# Protein abundance in wild-type mouse cerebellum at 14 months (1 to 452 of 3618)

Whole cerebellum was taken from 14-month-old wild-type mice of both sexes and digested for label-free proteomics. These mice were the controls for a knock-in line that carries an expanded polyglutamine tract in endogenous ataxin-2, a model of spinocerebellar ataxia type 2. Peptides were fractionated by strong cation exchange before analysis.

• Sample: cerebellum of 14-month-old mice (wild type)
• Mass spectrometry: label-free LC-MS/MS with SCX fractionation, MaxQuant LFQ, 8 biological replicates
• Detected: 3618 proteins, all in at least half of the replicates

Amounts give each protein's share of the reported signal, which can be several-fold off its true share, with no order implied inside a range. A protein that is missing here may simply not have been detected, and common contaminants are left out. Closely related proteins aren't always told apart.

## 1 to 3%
Actin, cytoplasmic 2 (Actg1); Histone H2B type 1-H (H2bc9/H2bc4/H2bc14); Histone H4 (H4c1); Histone H2A type 2-A (Hist2h2aa1).

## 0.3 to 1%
Aconitate hydratase, mitochondrial (Aco2); Fructose-bisphosphate aldolase A (Aldoa); Fructose-bisphosphate aldolase C (Aldoc); Sodium/potassium-transporting ATPase subunit alpha-2 (Atp1a2); Sodium/potassium-transporting ATPase subunit alpha-3 (Atp1a3); Sodium/potassium-transporting ATPase subunit beta-1 (Atp1b1); ATP synthase F(1) complex subunit alpha, mitochondrial (Atp5f1a); ATP synthase F(1) complex catalytic subunit beta, mitochondrial (Atp5f1b); Calretinin (Calb2); Calmodulin-3 (Calm3/Calm2/Calm1/…); Cofilin-1 (Cfl1); Creatine kinase B-type (Ckb); Acyl-CoA-binding protein (Dbi); Dihydropyrimidinase-related protein 2 (Dpysl2); Alpha-enolase (Eno1); Gamma-enolase (Eno2); Glyceraldehyde-3-phosphate dehydrogenase (Gapdh); Aspartate aminotransferase, cytoplasmic (Got1); Histone H1.3 (H1-3); Histone H1.4 (H1-4); Histone H3.3C (H3-5/H3-3a); Heat shock cognate 71 kDa protein (Hspa8); L-lactate dehydrogenase B chain (Ldhb); Myelin basic protein (Mbp); Malate dehydrogenase, mitochondrial (Mdh2); Neurofilament light polypeptide (Nefl); Phosphoglycerate mutase 1 (Pgam1); Myelin proteolipid protein (Plp1); Peptidyl-prolyl cis-trans isomerase A (Ppia); Parvalbumin alpha (Pvalb).
Ubiquitin-ribosomal protein eS31 fusion protein (Rps27a); Solute carrier family 25 member 3 (Slc25a3); Beta-synuclein (Sncb); Syntaxin-binding protein 1 (Stxbp1); Triosephosphate isomerase (Tpi1); Tubulin alpha-1A chain (Tuba1a/Tuba1c); Tubulin beta-2A chain (Tubb2a); Tubulin beta-4A chain (Tubb4a); Tubulin beta-4B chain (Tubb4b); Tubulin beta-5 chain (Tubb5); Cytochrome b-c1 complex subunit 2, mitochondrial (Uqcrc2); Non-selective voltage-gated ion channel VDAC1 (Vdac1); 14-3-3 protein epsilon (Ywhae); 14-3-3 protein gamma (Ywhag); 14-3-3 protein theta (Ywhaq); 14-3-3 protein zeta/delta (Ywhaz).

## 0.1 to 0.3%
Acetyl-CoA acetyltransferase, mitochondrial (Acat1); Annexin A5 (Anxa5); Amyloid beta precursor like protein 2 (Aplp2); Rho GDP-dissociation inhibitor 1 (Arhgdia); Sodium/potassium-transporting ATPase subunit alpha-1 (Atp1a1); Sarcoplasmic/endoplasmic reticulum calcium ATPase 2 (Atp2a2); Plasma membrane calcium-transporting ATPase 2 (Atp2b2); ATP synthase F(1) complex subunit gamma, mitochondrial (Atp5f1c); ATP synthase peripheral stalk subunit d, mitochondrial (Atp5pd); ATP synthase peripheral stalk subunit OSCP, mitochondrial (Atp5po); V-type proton ATPase catalytic subunit A (Atp6v1a); V-type proton ATPase subunit B, brain isoform (Atp6v1b2); V-type proton ATPase subunit G 2 (Atp6v1g2).
Carbonic anhydrase 2 (Ca2); Calbindin (Calb1); calcium/calmodulin-dependent protein kinase (Camk2b); Creatine kinase U-type, mitochondrial (Ckmt1); Clathrin heavy chain 1 (Cltc); 2',3'-cyclic-nucleotide 3'-phosphodiesterase (Cnp); Contactin-1 (Cntn1); Cytochrome c oxidase subunit 4 isoform 1, mitochondrial (Cox4i1); Cytochrome c oxidase subunit 5A, mitochondrial (Cox5a); Cytochrome c oxidase subunit 5B, mitochondrial (Cox5b); Dihydropyrimidinase-related protein 1 (Crmp1); Citrate synthase, mitochondrial (Cs); Catenin alpha-3 (Ctnna3).
Cytochrome c, somatic (Cycs); Dihydrolipoyl dehydrogenase, mitochondrial (Dld); Disks large homolog 3 (Dlg3); Dynamin-1 (Dnm1); Dynein light chain 2, cytoplasmic (Dynll2); Elongation factor 1-alpha 1 (Eef1a1); Elongation factor 1-alpha 2 (Eef1a2); Rab GDP dissociation inhibitor alpha (Gdi1); Lactoylglutathione lyase (Glo1); Glutamate dehydrogenase 1, mitochondrial (Glud1); Glutamine synthetase (Glul); Guanine nucleotide-binding protein G(o) subunit alpha (Gnao1); Guanine nucleotide-binding protein G(I)/G(S)/G(T) subunit beta-1 (Gnb1).
Aspartate aminotransferase, mitochondrial (Got2); Glucose-6-phosphate isomerase (Gpi); Glutathione S-transferase Mu 1 (Gstm1); Histone H1.0 (H1-0); Histone H1.5 (H1-5); H2B.U histone 2 (H2bu2/H2bc26/H2bc21); Hexokinase-1 (Hk1); Heterogeneous nuclear ribonucleoproteins A2/B1 (Hnrnpa2b1); Heterogeneous nuclear ribonucleoprotein A3 (Hnrnpa3); Heat shock protein HSP 90-alpha (Hsp90aa1); Heat shock protein HSP 90-beta (Hsp90ab1); 60 kDa heat shock protein, mitochondrial (Hspd1); Alpha-internexin (Ina).
Inositol 1,4,5-trisphosphate-gated calcium channel ITPR1 (Itpr1); Core histone macro-H2A.1 (Macroh2a1); Myristoylated alanine-rich C-kinase substrate (Marcks); Malate dehydrogenase, cytoplasmic (Mdh1); Myelin-oligodendrocyte glycoprotein (Mog); Cytochrome c oxidase subunit 2 (Mtco2); Protein NDRG2 (Ndrg2); Cytochrome c oxidase subunit NDUFA4 (Ndufa4); NADH-ubiquinone oxidoreductase 75 kDa subunit, mitochondrial (Ndufs1); Neurofilament heavy polypeptide (Nefh); Neurofilament medium polypeptide (Nefm); Vesicle-fusing ATPase (Nsf); Pyruvate dehydrogenase E1 component subunit beta, mitochondrial (Pdhb).
Protein disulfide-isomerase A3 (Pdia3); Phosphatidylethanolamine-binding protein 1 (Pebp1); Phosphoglycerate kinase 1 (Pgk1); Pyruvate kinase PKM (Pkm); Protein phosphatase 3 catalytic subunit alpha (Ppp3ca); Peroxiredoxin-1 (Prdx1); Peroxiredoxin-2 (Prdx2); Peroxiredoxin-5, mitochondrial (Prdx5); Peroxiredoxin-6 (Prdx6); Proline-rich transmembrane protein 2 (Prrt2); Pregnancy zone protein (Pzp); Ras-related protein Rab-1A (Rab1a); Ras-related protein Rab-3A (Rab3a).
Septin (Septin5); Septin-7 (Septin7); Alpha-1-antitrypsin 1-4 (Serpina1d); Endophilin-A1 (Sh3gl2); Excitatory amino acid transporter 2 (Slc1a2); Excitatory amino acid transporter 1 (Slc1a3); ADP/ATP translocase 1 (Slc25a4); ADP/ATP translocase 2 (Slc25a5); Sodium- and chloride-dependent GABA transporter 1 (Slc6a1); Synaptosomal-associated protein 25 (Snap25); Superoxide dismutase [Cu-Zn] (Sod1); Spectrin alpha chain, non-erythrocytic 1 (Sptan1); Spectrin beta chain, non-erythrocytic 1 (Sptbn1).
Syntaxin-1B (Stx1b); Succinate--CoA ligase [ADP/GDP-forming] subunit alpha, mitochondrial (Suclg1); Synapsin-1 (Syn1); Synaptotagmin (Syt2); Transgelin-3 (Tagln3); Transaldolase (Taldo1); Thymosin beta-4 (Tmsb4x); Tubulin alpha-4A chain (Tuba4a); Tubulin beta-3 chain (Tubb3); Ubiquitin-like modifier-activating enzyme 1 (Uba1); Ubiquitin carboxyl-terminal hydrolase isozyme L1 (Uchl1); Cytochrome b-c1 complex subunit 1, mitochondrial (Uqcrc1); Cytochrome b-c1 complex subunit Rieske, mitochondrial (Uqcrfs1).
Transitional endoplasmic reticulum ATPase (Vcp); Non-selective voltage-gated ion channel VDAC2 (Vdac2); Non-selective voltage-gated ion channel VDAC3 (Vdac3); Vimentin (Vim); Visinin-like protein 1 (Vsnl1); 14-3-3 protein beta/alpha (Ywhab); 14-3-3 protein eta (Ywhah).

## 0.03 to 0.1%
4-aminobutyrate aminotransferase, mitochondrial (Abat); Acetyl-CoA carboxylase 1 (Acaca); Cytosolic acyl coenzyme A thioester hydrolase (Acot7); Alpha-centractin (Actr1a); Actin-related protein 3 (Actr3); Alpha-adducin (Add1); Adducin 3 (Add3); Alcohol dehydrogenase class-3 (Adh5); S-adenosylhomocysteine hydrolase-like protein 1 (Ahcyl1); Putative adenosylhomocysteinase 3 (Ahcyl2); Adenylate kinase isoenzyme 1 (Ak1); Aldo-keto reductase family 1 member A1 (Akr1a1); Aldehyde dehydrogenase 1A1 (Aldh1a1); Aldehyde dehydrogenase, mitochondrial (Aldh2); Succinate-semialdehyde dehydrogenase, mitochondrial (Aldh5a1); Amphiphysin (Amph); Ankyrin-1 (Ank1); Ankyrin-2 (Ank2); AP-2 complex subunit beta (Ap2b1); AP-2 complex subunit mu (Ap2m1); Apolipoprotein A-I (Apoa1); Apolipoprotein E (Apoe); ADP-ribosylation factor 1 (Arf1/Arf3); Isoaspartyl peptidase/L-asparaginase (Asrgl1); Sodium/potassium-transporting ATPase subunit beta-2 (Atp1b2).
Calcium-transporting ATPase (Atp2b3); ATP synthase F(1) complex subunit delta, mitochondrial (Atp5f1d); ATP synthase F(0) complex subunit e, mitochondrial (Atp5me); ATP synthase F(0) complex subunit f, mitochondrial (Atp5mf); ATP synthase F(0) complex subunit g, mitochondrial (Atp5mg); ATP synthase peripheral stalk subunit b, mitochondrial (Atp5pb); ATP synthase peripheral stalk subunit F6, mitochondrial (Atp5pf); V-type proton ATPase 116 kDa subunit a 1 (Atp6v0a1); V-type proton ATPase subunit d 1 (Atp6v0d1); V-type proton ATPase subunit C 1 (Atp6v1c1); V-type proton ATPase subunit E 1 (Atp6v1e1); V-type proton ATPase subunit G 1 (Atp6v1g1); V-type proton ATPase subunit H (Atp6v1h); Methylglutaconyl-CoA hydratase, mitochondrial (Auh); Brain acid soluble protein 1 (Basp1); Brevican core protein (Bcan); Myc box-dependent-interacting protein 1 (Bin1); Complement component 1 Q subcomponent-binding protein, mitochondrial (C1qbp); Carbonic anhydrase-related protein (Ca8); Cell adhesion molecule 3 (Cadm3); Calreticulin (Calr); Calcium/calmodulin-dependent protein kinase type II subunit delta (Camk2d); Cullin-associated NEDD8-dissociated protein 1 (Cand1); Calnexin (Canx); F-actin-capping protein subunit alpha-2 (Capza2).
Carbonyl reductase [NADPH] 1 (Cbr1); T-complex protein 1 subunit beta (Cct2); T-complex protein 1 subunit eta (Cct7); Leukocyte surface antigen CD47 (Cd47); Cell cycle exit and neuronal differentiation protein 1 (Cend1); MICOS complex subunit Mic19 (Chchd3); Charged multivesicular body protein 4b (Chmp4b); CDGSH iron-sulfur domain-containing protein 1 (Cisd1); Clathrin light chain (Clta); Coronin-1B (Coro1b); Cytochrome c oxidase subunit 6B1 (Cox6b1); Cytochrome c oxidase subunit 6C (Cox6c); Cytochrome c oxidase subunit 7A2, mitochondrial (Cox7a2); Complexin-1 (Cplx1); Complexin-2 (Cplx2); Cysteine and glycine-rich protein 1 (Csrp1); Cathepsin D (Ctsd); Cytochrome c1, heme protein, mitochondrial (Cyc1); Dynactin subunit 2 (Dctn2); N(G),N(G)-dimethylarginine dimethylaminohydrolase 1 (Ddah1); Probable ATP-dependent RNA helicase DDX5 (Ddx5); Dihydrolipoyllysine-residue acetyltransferase component of pyruvate dehydrogenase complex, mitochondrial (Dlat); Disks large homolog 1 (Dlg1); Dihydrolipoyllysine-residue succinyltransferase component of 2-oxoglutarate dehydrogenase complex, mitochondrial (Dlst); Destrin (Dstn).
Enoyl-CoA hydratase, mitochondrial (Echs1); Elongation factor 1-beta (Eef1b); Elongation factor 1-delta (Eef1d); Elongation factor 1-gamma (Eef1g); Elongation factor 2 (Eef2); EF-hand domain-containing protein D2 (Efhd2); Eukaryotic translation initiation factor 3 subunit D (Eif3d); Alpha-endosulfine (Ensa); Erythrocyte membrane protein band 4.1 like 1 (Epb41l1); Erythrocyte membrane protein band 4.1 like 3 (Epb41l3); Electron transfer flavoprotein subunit alpha, mitochondrial (Etfa); Electron transfer flavoprotein subunit beta (Etfb); Fatty acid-binding protein, liver (Fabp1); Fatty acid-binding protein 5 (Fabp5); Fumarate hydratase, mitochondrial (Fh); Peptidyl-prolyl cis-trans isomerase FKBP1A (Fkbp1a); Ferritin heavy chain (Fth1); Neuromodulin (Gap43); Glutamine amidotransferase-like class 1 domain-containing protein 3, mitochondrial (Gatd3); Rab GDP dissociation inhibitor beta (Gdi2); Glial fibrillary acidic protein (Gfap); Gap junction alpha-1 protein (Gja1); Glyoxalase domain-containing protein 4 (Glod4); Guanine nucleotide-binding protein G(q) subunit alpha (Gnaq); Guanine nucleotide-binding protein G(I)/G(S)/G(T) subunit beta-2 (Gnb2).
Glycerol-3-phosphate dehydrogenase [NAD(+)], cytoplasmic (Gpd1); Glycerol-3-phosphate dehydrogenase, mitochondrial (Gpd2); Glutathione S-transferase A4 (Gsta4); Glutathione S-transferase P 1 (Gstp1); Histone H1.1 (H1-1); Histone H1.2 (H1-2); Histone H2AX (H2ax); Histone H2A.V (H2az2/H2az1); Trifunctional enzyme subunit alpha, mitochondrial (Hadha); Hepatoma-derived growth factor (Hdgf); 3-hydroxyisobutyrate dehydrogenase, mitochondrial (Hibadh); Adenosine 5'-monophosphoramidase HINT1 (Hint1); High mobility group protein B1 (Hmgb1); High mobility group protein B2 (Hmgb2); Heterogeneous nuclear ribonucleoprotein D0 (Hnrnpd); Heterogeneous nuclear ribonucleoprotein H (Hnrnph1); Heterogeneous nuclear ribonucleoprotein K (Hnrnpk); Heterogeneous nuclear ribonucleoprotein L (Hnrnpl); Heterogeneous nuclear ribonucleoprotein U (Hnrnpu); Homer protein homolog 3 (Homer3); Hippocalcin-like protein 1 (Hpcal1); Endoplasmin (Hsp90b1); Heat shock 70 kDa protein 4 (Hspa4); Endoplasmic reticulum chaperone BiP (Hspa5); Stress-70 protein, mitochondrial (Hspa9).
10 kDa heat shock protein, mitochondrial (Hspe1); Isocitrate dehydrogenase [NAD] subunit alpha, mitochondrial (Idh3a); Isocitrate dehydrogenase (Idh3b); Isocitrate dehydrogenase [NAD] subunit gamma 1, mitochondrial (Idh3g); Immunoglobulin heavy constant mu (Ighm); Immunoglobulin superfamily member 8 (Igsf8); MICOS complex subunit Mic60 (Immt); Inositol monophosphatase 1 (Impa1); Alpha-ketoglutarate dehydrogenase component 4 (Kgd4); Far upstream element-binding protein 2 (Khsrp); LIM and SH3 domain protein 1 (Lasp1); L-lactate dehydrogenase A chain (Ldha); Galectin-1 (Lgals1); Lamin-B2 (Lmnb2); Microtubule-associated protein 1A (Map1a); Microtubule-associated protein 1B (Map1b); Microtubule-associated protein 1 light chain 3 beta (Map1lc3b); Microtubule-associated protein 2 (Map2); Microtubule-associated protein (Map4); Microtubule-associated protein 6 (Map6); Microtubule-associated protein tau (Mapt); Matrin-3 (Matr3); Methyl-CpG-binding protein 2 (Mecp2); Macrophage migration inhibitory factor (Mif); Methylmalonyl-CoA mutase, mitochondrial (Mmut).
Mitochondrial carrier homolog 2 (Mtch2); Myotrophin (Mtpn); Myosin-10 (Myh10); Myosin light polypeptide 6 (Myl6); Beta-soluble NSF attachment protein (Napb); Gamma-soluble NSF attachment protein (Napg); Neural cell adhesion molecule 1 (Ncam1); Nucleolin (Ncl); Protein NDRG3 (Ndrg3); NADH dehydrogenase [ubiquinone] 1 alpha subcomplex subunit 10, mitochondrial (Ndufa10); NADH dehydrogenase [ubiquinone] 1 alpha subcomplex subunit 2 (Ndufa2); NADH dehydrogenase [ubiquinone] 1 alpha subcomplex subunit 3 (Ndufa3); NADH dehydrogenase [ubiquinone] 1 alpha subcomplex subunit 8 (Ndufa8); NADH dehydrogenase [ubiquinone] 1 alpha subcomplex subunit 9, mitochondrial (Ndufa9); NADH dehydrogenase [ubiquinone] 1 beta subcomplex subunit 10 (Ndufb10); NADH dehydrogenase [ubiquinone] 1 beta subcomplex subunit 4 (Ndufb4); NADH dehydrogenase [ubiquinone] 1 beta subcomplex subunit 7 (Ndufb7); NADH dehydrogenase [ubiquinone] 1 beta subcomplex subunit 9 (Ndufb9); NADH dehydrogenase [ubiquinone] iron-sulfur protein 4, mitochondrial (Ndufs4); NADH dehydrogenase [ubiquinone] iron-sulfur protein 6, mitochondrial (Ndufs6); NADH dehydrogenase [ubiquinone] flavoprotein 1, mitochondrial (Ndufv1); NADH dehydrogenase [ubiquinone] flavoprotein 2, mitochondrial (Ndufv2); Neurofascin (Nfasc); Protein NipSnap homolog 1 (Nipsnap1); Nucleoside diphosphate kinase B (Nme2).
Neurotrimin (Ntm); 2-oxoglutarate dehydrogenase complex component E1 (Ogdh); 2-oxoglutarate dehydrogenase-like, mitochondrial (Ogdhl); Succinyl-CoA:3-ketoacid coenzyme A transferase 1, mitochondrial (Oxct1); Protein kinase C and casein kinase substrate in neurons protein 1 (Pacsin1); Platelet-activating factor acetylhydrolase IB subunit beta (Pafah1b1); Platelet-activating factor acetylhydrolase IB subunit alpha2 (Pafah1b2); Parkinson disease protein 7 homolog (Park7); Pyruvate carboxylase, mitochondrial (Pc); Poly(rC)-binding protein 1 (Pcbp1); Poly(rC)-binding protein 2 (Pcbp2); Protein-L-isoaspartate(D-aspartate) O-methyltransferase (Pcmt1); Purkinje cell protein 2 (Pcp2); Calmodulin regulator protein PCP4 (Pcp4); Pyruvate dehydrogenase E1 component subunit alpha, somatic form, mitochondrial (Pdha1); Pyridoxal kinase (Pdxk); ATP-dependent 6-phosphofructokinase, muscle type (Pfkm); Profilin-1 (Pfn1); Profilin-2 (Pfn2); Membrane-associated progesterone receptor component 1 (Pgrmc1); Prohibitin 1 (Phb1); D-3-phosphoglycerate dehydrogenase (Phgdh); Phytanoyl-CoA hydroxylase-interacting protein-like (Phyhipl); Phosphatidylinositol transfer protein alpha isoform (Pitpna); Inorganic pyrophosphatase (Ppa1).
Serine/threonine-protein phosphatase 2A 65 kDa regulatory subunit A alpha isoform (Ppp2r1a); Calcineurin subunit B type 1 (Ppp3r1); Thioredoxin-dependent peroxide reductase, mitochondrial (Prdx3); Peroxiredoxin-4 (Prdx4); Protein kinase C gamma type (Prkcg); Prosaposin (Psap); Phosphoserine aminotransferase (Psat1); PC4 and SFRS1-interacting protein (Psip1); Prothymosin alpha (Ptma); Parathymosin (Ptms); Receptor-type tyrosine-protein phosphatase zeta (Ptprz1); Transcriptional activator protein Pur-alpha (Pura); Glycogen phosphorylase, brain form (Pygb); Glycogen phosphorylase, muscle form (Pygm); Dihydropteridine reductase (Qdpr); Ras-related protein Rab-11B (Rab11b/Rab11a); Ras-related protein Rab-14 (Rab14); Ras-related protein Rab-2A (Rab2a); Ras-related protein Rab-6A (Rab6a); Ras-related protein Rab-7a (Rab7a); Ras-related protein Ral-A (Rala); GTP-binding nuclear protein Ran (Ran); Ras-related protein Rap-1A (Rap1a); Rho-related GTP-binding protein RhoG (Rhog); 2-iminobutanoate/2-iminopropanoate deaminase (Rida).
Large ribosomal subunit protein uL11 (Rpl12); Large ribosomal subunit protein uL23 (Rpl23a); Large ribosomal subunit protein uL3 (Rpl3); Large ribosomal subunit protein eL6 (Rpl6); Large ribosomal subunit protein P2 (Rplp2); Small ribosomal subunit protein uS3 (Rps3); Small ribosomal subunit protein eS8 (Rps8); Small ribosomal subunit protein uS2 (Rpsa); Reticulon-3 (Rtn3); Reticulon-4 (Rtn4); Protein S100-B (S100b); Succinate dehydrogenase [ubiquinone] flavoprotein subunit, mitochondrial (Sdha); Succinate dehydrogenase [ubiquinone] iron-sulfur subunit, mitochondrial (Sdhb); Septin-11 (Septin11); Neuronal-specific septin-3 (Septin3); Septin-6 (Septin6); Septin 8 (Septin8); Serine (or cysteine) peptidase inhibitor, clade A, member 3K (Serpina3k); Splicing factor, proline- and glutamine-rich (Sfpq); Sideroflexin-3 (Sfxn3); Sideroflexin-5 (Sfxn5); Endophilin-B2 (Sh3glb2); NAD-dependent protein deacetylase sirtuin-2 (Sirt2); Electrogenic aspartate/glutamate antiporter SLC25A12, mitochondrial (Slc25a12); Amino acid transporter heavy chain SLC3A2 (Slc3a2).
Anion exchange protein (Slc4a4); Clathrin coat assembly protein AP180 (Snap91); Alpha-synuclein (Snca); Small nuclear ribonucleoprotein F (Snrpf); Superoxide dismutase [Mn], mitochondrial (Sod2); Sepiapterin reductase (Spr); Spectrin beta chain (Sptbn2); Serine/arginine-rich splicing factor 2 (Srsf2); Stress-induced-phosphoprotein 1 (Stip1); Stathmin (Stmn1); Succinate--CoA ligase [ADP-forming] subunit beta, mitochondrial (Sucla2); Synaptic vesicle glycoprotein 2A (Sv2a); Synapsin-2 (Syn2); Synaptophysin (Syp); Synaptotagmin-1 (Syt1); TAR DNA-binding protein 43 (Tardbp); Transcription elongation factor A protein-like 3 (Tceal3); Serotransferrin (Tf); Thy-1 membrane glycoprotein (Thy1); Transketolase (Tkt); Tropomodulin-2 (Tmod2); Lamina-associated polypeptide 2, isoforms beta/delta/epsilon/gamma (Tmpo); Thymosin beta-10 (Tmsb10); Tenascin-R (Tnr); Tropomyosin 3, gamma (Tpm3).
Tubulin polymerization-promoting protein (Tppp); Tubulin polymerization-promoting protein family member 3 (Tppp3); Transthyretin (Ttr); Elongation factor Tu, mitochondrial (Tufm); Thioredoxin (Txn); Ubiquitin-conjugating enzyme E2 variant 1 (Ube2v1); Cytochrome b-c1 complex subunit 7 (Uqcrb); Cytochrome b-c1 complex subunit 8 (Uqcrq); Ubiquitin carboxyl-terminal hydrolase 5 (Usp5); Utrophin (Utrn); Vesicle-associated membrane protein 2 (Vamp2); Vesicle-associated membrane protein-associated protein B (Vapb); Synaptic vesicle membrane protein VAT-1 homolog (Vat1); Versican core protein (Vcan); Vacuolar protein sorting-associated protein VTA1 homolog (Vta1); WD repeat-containing protein 1 (Wdr1).

Calcium-binding proteins typical of cerebellar neurons, parvalbumin and calretinin, rank high, as does aldolase C, which is enriched in Purkinje cells. The myelin proteins MBP and PLP1 reflect the white matter. Histones are also prominent.